== Multiple inositol polyphosphate phosphatase 1 (Mipp1) in Drosophila melanogaster ==

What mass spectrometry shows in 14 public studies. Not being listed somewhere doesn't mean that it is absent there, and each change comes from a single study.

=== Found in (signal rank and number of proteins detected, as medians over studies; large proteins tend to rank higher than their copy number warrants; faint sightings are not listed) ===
head  rank 790 of 4600 (4 studies, 390 to 990)
female reproductive tract  rank 580 of 1700 (1 study)
whole body  rank 850 of 3100 (3 studies, 660 to 1200)
midgut  rank 670 of 1900 (2 studies, 560 to 780)
larva  rank 1800 of 5100 (2 studies, 1500 to 2200)
flight muscle  rank 1300 of 2200 (1 study)
prepupa  rank 2400 of 6900 (1 study)
testis  rank 2400 of 5700 (1 study)

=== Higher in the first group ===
fat body of third instar Drosophila melanogaster larvae | POLγ exonuclease-deficient mtDNA mutator vs tamas wild-type control | 3.1x (n=4)

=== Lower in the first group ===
dissected guts of adult male Drosophila melanogaster | P. entomophila infection (6 h) vs uninfected | 1.8x (n=5)
dissected guts of adult male Drosophila melanogaster | P. entomophila infection (16 h) vs uninfected | 3x (n=5)
dissected guts of adult female Drosophila melanogaster | P. entomophila infection (16 h) vs uninfected | 3.3x (n=5)